**PRDX4, thioredoxin-dependent peroxiredoxin in Sus scrofa [F1SQ01]**

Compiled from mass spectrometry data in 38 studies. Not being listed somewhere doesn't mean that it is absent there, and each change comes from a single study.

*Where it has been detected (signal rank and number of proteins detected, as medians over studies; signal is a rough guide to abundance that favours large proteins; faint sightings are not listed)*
- pancreas | #78 of 6500 (2 studies, 57 to 98)
- pancreatic ductal organoids | #260 of 8300 (1 study)
- fermented sausage (Sus scrofa with Lactococcus lactis) | #150 of 1900 (1 study)
- jejunum | #210 of 3500 (1 study)
- liver | #260 of 3700 (2 studies, 190 to 340)
- oocytes | #200 of 1700 (1 study)
- ileum | #280 of 3300 (1 study)
- pituitary gland | #410 of 6400 (1 study)
- stomach pylorus | #300 of 3000 (1 study)
- jejunum (Sus scrofa domesticus with Porcine epidemic diarrhea virus) | #220 of 1300 (1 study)
- lung | #350 of 2800 (2 studies, 130 to 570)
- airway leukocytes | #330 of 2400 (1 study)
- jejunum | #260 of 1300 (1 study)
- articular cartilage | #170 of 520 (1 study)
- cerebral cortex | #510 of 4600 (1 study)
- cecum | #460 of 3500 (1 study)
- distal colon | #440 of 3200 (1 study)
- caudate nucleus | #670 of 5100 (1 study)
- duodenum | #600 of 3500 (1 study)
- lung upper lobe | #570 of 2900 (1 study)
- lung lower lobe | #600 of 3200 (1 study)
- artery | #520 of 2100 (1 study)
- proximal colon | #670 of 3500 (1 study)
- small intestine submucosa | #440 of 1300 (1 study)
- stomach fundus | #610 of 2400 (1 study)
- endometrium | #900 of 5100 (1 study)
- peripheral blood mononuclear cells | #670 of 2800 (1 study)
- lung | #820 of 4200 (2 studies, 520 to 1100)
- left ventricle | #950 of 5000 (1 study)
- anterior pituitary cells | #1100 of 6400 (1 study)
- vocal fold | #550 of 1600 (1 study)
- right ventricle | #990 of 5000 (1 study)
- kidney | #810 of 3300 (1 study)
- right atrium | #1000 of 5200 (1 study)
- breast | #690 of 2200 (1 study)
- left atrium | #1100 of 5200 (1 study)
- skeletal muscle | #660 of 1900 (2 studies, 450 to 880)
- IPEC-J2 cells (Sus scrofa with Salmonella enterica) | #720 of 2100 (1 study)
- granulosa cells | #1000 of 3700 (2 studies, 660 to 1300)
- IPEC-J2 cells | #780 of 2000 (1 study)
- glomerulus | #820 of 1400 (1 study)
- heart left ventricle | #810 of 1300 (1 study)
- heart | #1200 of 2400 (1 study)
- longissimus dorsi muscle | #3000 of 5100 (1 study)

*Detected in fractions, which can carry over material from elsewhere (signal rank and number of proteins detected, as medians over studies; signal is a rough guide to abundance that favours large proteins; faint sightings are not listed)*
- seminal plasma, extracellular vesicles | #170 of 1700 (3 studies, 140 to 190)
- liver, microsomes | #200 of 1800 (1 study)
- breast, decellularized extracellular matrix | #250 of 1300 (1 study)
- artery, decellularized extracellular matrix | #440 of 2400 (1 study)
- liver, cytosol | #370 of 1300 (1 study)
- gastric parietal cells, stimulation-associated vesicles | #520 of 2400 (1 study)

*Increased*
- abdominal sepsis with early APRV vs sham laparotomy [blood plasma of female Yorkshire pigs depleted of abundant proteins, 36 h into the experiment]: 5.6× (n=4)
- 6 months vs 0 months old, large-body Lijiang pigs [longissimus dorsi muscle of large-body Lijiang pigs]: 3× (n=3)
- 6 months vs 0 months old, small-body Lijiang pigs [longissimus dorsi muscle of small-body Lijiang pigs]: 1.8× (n=3)

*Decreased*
- endpoint after lavage and harmful ventilation vs before injury [lung biopsies of anaesthetised Yorkshire pigs]: 5.9× (n=2)